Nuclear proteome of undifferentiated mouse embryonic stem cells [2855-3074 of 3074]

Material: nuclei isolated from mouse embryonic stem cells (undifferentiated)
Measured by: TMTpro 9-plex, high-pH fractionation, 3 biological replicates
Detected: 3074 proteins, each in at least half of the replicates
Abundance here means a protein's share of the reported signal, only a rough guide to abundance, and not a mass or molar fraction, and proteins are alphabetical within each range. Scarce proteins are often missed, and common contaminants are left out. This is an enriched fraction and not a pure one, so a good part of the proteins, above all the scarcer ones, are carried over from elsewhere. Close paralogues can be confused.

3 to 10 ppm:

| Gene | Protein id | Known location |
| --- | --- | --- |
| 1500009L16Rik | A0A1W2P6X0 |  |
| 2610044O15Rik8 | A0A087WRJ1 |  |
| Aak1 | Q3UHJ0 | cell membrane and membrane |
| Acat1 | Q8QZT1 | mitochondrion |
| Acly | Q3V117 |  |
| Acp1 | Q9D358 | cytoplasm |
| Actn3 | O88990 |  |
| Actr1a | P61164 | cytoplasm and cytoskeleton |
| Ak1 | Q9R0Y5 | cytoplasm |
| Ak2 | Q9WTP6 | mitochondrion |
| Aldh3a2 | B1AV77 |  |
| Anp32a | D3Z7M9 |  |
| Arcn1 | Q5XJY5 | cytoplasm and Golgi |
| Arhgap11a | Q80Y19 | nucleus |
| Arhgap12 | S4R248 |  |
| Atp5pb | Q9CQQ7 | mitochondrion |
| Atxn10 | P28658 | cytoplasm and perinuclear region |
| Bacc1 | Q9DCT6 | nucleus |
| Becn1 | E9PYD6 |  |
| Bin1 | Q6P1B9 |  |
| Bub1b | Q9Z1S0 | cytoplasm and nucleus |
| Casc3 | Q8K3W3 | cytoplasm and perinuclear region |
| Ccdc88a | A0A6I8MX08 |  |
| Cdk7 | Q03147 | nucleus and cytoplasm |
| Cebpzos | Q8BTE5 | mitochondrion |
| Cenps | Q9D084 | nucleus and chromosome |
| Cenpt | Q3TJM4 | nucleus and chromosome |
| Cep290 | Q6A078 | cytoplasm and cytoskeleton |
| Cep44 | F7BA57 |  |
| Chd5 | E9PYU4 |  |
| Clint1 | Q5SUH7 |  |
| Cmtr1 | Q9DBC3 | nucleus |
| Cnpy2 | Q9QXT0 | endoplasmic reticulum |
| Copb2 | O55029 | cytoplasm and cytosol |
| Cotl1 | Q9CQI6 | cytoplasm and cytoskeleton |
| Crcp | O35427 | nucleus and cell membrane |
| Crtap | Q9CYD3 | secreted and extracellular space |
| Cryzl1 | D3YZD6 |  |
| Csnk2a2 | O54833 | nucleus and cytoplasm |
| Ctsl | P06797 | lysosome and apical cell membrane |
| Custos | Q3UY34 | nucleus |
| Cyb5a | G5E850 |  |
| Ddx49 | Q4FZF3 | nucleus and nucleolus |
| Dlg5 | E9Q9R9 | cell junction and cell membrane |
| Dppa5a | Q9CQS7 | cytoplasm |
| Drg1 | P32233 | nucleus and cytoplasm |
| E2f8 | Q58FA4 | nucleus |
| Ebf3 | Q6NXL3 |  |
| Eif3e | P60229 | cytoplasm and nucleus |
| Elp3 | Q9CZX0 | cytoplasm and nucleus |
| Epb41l5 | Q8BGS1 | cytoplasm and cell junction |
| Etv6 | E9Q8J8 |  |
| Exoc7 | O35250 | cytoplasm and cytosol |
| Fdxr | Q61578 | mitochondrion |
| Fis1 | G3X9U9 |  |
| Fsd1l | Q8BYN5 |  |
| Gars1 | Q9CZD3 | cytoplasm and mitochondrion |
| Gdi1 | P50396 | cytoplasm and Golgi |
| Gm28036 | V9GXJ1 |  |
| Gm5141 | F7A0E9 |  |
| Gng5 | Q80SZ7 | cell membrane |
| Golga5 | Q9QYE6 | Golgi |
| Golph3 | Q9CRA5 | Golgi and mitochondrion |
| H3-3a | P84244 | nucleus and chromosome |
| Hadh | Q61425 | mitochondrion and nucleus |
| Hat1 | Q8BY71 | nucleus and mitochondrion |
| Helz | Q6DFV5 | nucleus |
| Hk2 | O08528 | mitochondrion and cytoplasm |
| Hmmr | Q00547 | cell surface and cytoplasm |
| Homer3 | Q99JP6 | cytoplasm and postsynaptic density |
| Idh3a | A0A1L1STE6 |  |
| Ints10 | E9Q361 |  |
| Iqgap1 | Q9JKF1 | cell membrane and nucleus |
| Ist1 | Q9CX00 | cytoplasmic vesicle and cytoplasm |
| Itgb3bp | Q9CQ82 | nucleus and chromosome |
| Kdm4a | Q8BW72 | nucleus |
| Klf2 | Q60843 | nucleus |
| Klhdc4 | G3UZG5 |  |
| Klhl7 | Q8BUL5 | nucleus and cytoplasm |
| Kmt2c | F8WI37 |  |
| Lrch1 | A0A2I3BQ16 |  |
| Lrrfip1 | G5E8E1 |  |
| Lsm12 | A0A0A0MQC9 |  |
| Map7d2 | A2AG51 |  |
| Mark3 | Q03141 | cell membrane and cell projection |
| Mbd1 | Q9Z2E2 | nucleus and chromosome |
| Mbd2 | Q9Z2E1 | nucleus and chromosome |
| Med16 | Q6PGF3 | nucleus |
| Med25 | A0A140LHG7 |  |
| Med4 | Q9CQA5 | nucleus |
| Mier2 | Q3U3N0 | nucleus |
| Mis18a | Q9CZJ6 | nucleus and chromosome |
| Mkrn1 | Q99LD7 |  |
| Mob4 | G8JL35 |  |
| Mrnip | Q9D1F5 | nucleus and nucleoplasm |
| Mrps31 | Q61733 | mitochondrion |
| N4bp2 | A0A0J9YUP5 |  |
| Ndufa2 | Q9CQ75 | mitochondrion |
| Ndufb7 | Q9CR61 | mitochondrion |
| Nedd4 | P46935 | cytoplasm and nucleus |
| Neurod1 | Q60867 | cytoplasm and nucleus |
| Nol12 | Q8BG17 | nucleus and nucleolus |
| Nr2c2 | G3X9W4 |  |
| Nsa2 | A0A286YCS8 |  |
| Nsmce4a | G3XA30 |  |
| Nuf2 | Q99P69 | nucleus and chromosome |
| Ogdhl | B2RXT3 |  |
| P4ha1 | E9Q7B0 |  |
| Pals1 | Q9JLB2 | Golgi and cell membrane |
| Pax6 | P63015 | nucleus and cytoplasm |
| Pcbp3 | P57722 | cytoplasm |
| Pcmt1 | E0CYV0 |  |
| Pdcd4 | Q61823 | nucleus and cytoplasm |
| Peg3 | Q3URU2 | nucleus and cytoplasm |
| Polr2m | A0A3B2WBC6 |  |
| Prkrip1 | Q9CWV6 | nucleus and nucleolus |
| Prmt5 | A0A0R4J049 |  |
| Prune1 | Q8BIW1 | cytoplasm and nucleus |
| Psma3 | O70435 | cytoplasm and nucleus |
| Psmc3ip | O35047 | nucleus |
| Ptcd3 | Q14C51 | mitochondrion |
| Ptpa | A2AWE9 |  |
| Q9CWU4 | Q9CWU4 |  |
| Rab11b | P46638 | recycling endosome membrane and cytoplasmic vesicle |
| Rcn1 | Q05186 | endoplasmic reticulum |
| Rgs10 | Q9CQE5 | cytoplasm and cytosol |
| Rnpep | E9PYF1 |  |
| Rpn2 | Q9DBG6 | endoplasmic reticulum |
| Sart3 | Q9JLI8 | nucleus and nucleoplasm |
| Scpep1 | Q920A5 | secreted |
| Scyl1 | R4H4V1 |  |
| Sec63 | Q8VHE0 | endoplasmic reticulum |
| Serf2 | P84102 |  |
| Setdb2 | B2RXP3 |  |
| Sfmbt2 | Q5DTW2 | nucleus |
| Sgpl1 | Q8R0X7 | endoplasmic reticulum |
| Sh3bgrl3 | Q91VW3 | cytoplasm and cytosol |
| Sh3pxd2a | A0A494BBI9 |  |
| Shoc2 | O88520 | cytoplasm and nucleus |
| Shroom2 | A2ALU4 | apical cell membrane and cell junction |
| Slf1 | Q8R3P9 | nucleus and cytoplasm |
| Snx5 | Q9D8U8 | endosome and early endosome |
| Snx9 | Q91VH2 | cytoplasmic vesicle membrane and cell membrane |
| Spdl1 | Q923A2 | cytoplasm and cytoskeleton |
| Stub1 | Q9WUD1 | cytoplasm and nucleus |
| Suds3 | A0A0R4J243 |  |
| Sumo2 | P61957 | nucleus and pml body |
| Supt4h1a | P63271 | nucleus |
| Tada1 | Q99LM9 | nucleus |
| Tbcc | Q8VCN9 | cytoplasm |
| Tdrp | Q8C5P7 | nucleus and cytoplasm |
| Tent4b | F8WI26 |  |
| Thop1 | A0A0R4IZY0 |  |
| Tnpo3 | Q6P2B1 | nucleus and cytoplasm |
| Top3a | O70157 | mitochondrion |
| Trerf1 | Q8BXJ2 | nucleus |
| Tyms | P07607 | nucleus and cytoplasm |
| Ubxn1 | A0A498WFS2 |  |
| Uqcrfs1 | Q9CR68 | mitochondrion |
| Usp54 | Q8BL06 |  |
| Vipas39 | Q8BGQ1 | cytoplasm and cytoplasmic vesicle |
| Vps50 | Q8CI71 | recycling endosome and membrane |
| Vps53 | E9PYD3 |  |
| Wdr55 | Q9CX97 | nucleus and nucleolus |
| Wdr70 | Q3TWF6 |  |
| Wnk1 | F7CZC4 |  |
| Zbtb12 | Q9Z150 |  |
| Zbtb18 | H7BX69 |  |
| Zbtb45 | Q52KG4 | nucleus |
| Zbtb48 | Q1H9T6 | nucleus and chromosome |
| Zfp57 | Q8C6P8 | nucleus |
| Zfp715 | G3X9T1 |  |
| Zfp869 | Q9DC47 |  |
| Zfp978 | A2A7I1 |  |
| Zfp982 | A2A8Q4 |  |
| Zhx1 | P70121 | nucleus |
| Zmat5 | Q9CQR5 | nucleus |
| Znf609 | Q8BZ47 | nucleus |
| Zng1 | Q8VEH6 | nucleus |
| Zranb3 | Q6NZP1 | nucleus and chromosome |
| Zrsr2 | Q62377 | nucleus |
| Zw10 | O54692 | cytoplasm and endoplasmic reticulum |

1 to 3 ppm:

| Gene | Accession | Known location |
| --- | --- | --- |
| Akr1b10 | D3Z494 |  |
| Arhgef18 | Q6P9R4 | cytoplasm and cytoskeleton |
| Cep135 | Q6P5D4 | cytoplasm and cytoskeleton |
| Cks1b | P61025 |  |
| Cyrib | Q921M7 | membrane and mitochondrion |
| Ddx54 | Q8K4L0 | nucleus and nucleolus |
| Dmxl1 | F8WGX5 |  |
| Fnta | Q61239 |  |
| Gipc2 | Q9Z2H7 | cytoplasm |
| Grcc10 | O35127 | cytoplasm |
| Mrpl22 | Q8BU88 | mitochondrion |
| Mtarc2 | Q922Q1 | mitochondrion and peroxisome |
| Mtcl2 | E1U8D0 | secreted and cytoplasm |
| Myod1 | P10085 | nucleus |
| Nefm | P08553 | cytoplasm and cytoskeleton |
| Nup43 | P59235 | chromosome and centromere |
| Otud4 | B2RRE7 | cytoplasm and nucleus |
| Pcif1 | P59114 | nucleus |
| Pde6d | O55057 | cytoplasm and cytosol |
| Pgd | Q9DCD0 | cytoplasm |
| Plekha1 | D3YU01 |  |
| Psma5 | Q9Z2U1 | cytoplasm and nucleus |
| Rbm24 | D3Z4I3 | nucleus and cytoplasm |
| Rpl18a | A0A1D5RM85 |  |
| Rps27l | Q6ZWY3 |  |
| Rps6ka1 | Q505N6 |  |
| Sall2 | A0A2I3BQV4 |  |
| Senp7 | E9Q1L5 |  |
| Tlk1 | Q8C0V0 | nucleus |
| Uba6 | Q8C7R4 |  |
| Unc119b | Q8C4B4 | cell projection and cilium |
| Zfp51 | Q3U4L8 |  |

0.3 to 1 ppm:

| Gene | Accession | Known location |
| --- | --- | --- |
| Bckdk | A0A0U1RNL7 |  |
| Cdc42 | P60766 | cell membrane and midbody |
| Cox5b | P19536 | mitochondrion |
| Pgp | Q8CHP8 |  |
| Uqcrc1 | Q9CZ13 | mitochondrion |
| Zhx3 | Q8C0Q2 | nucleus |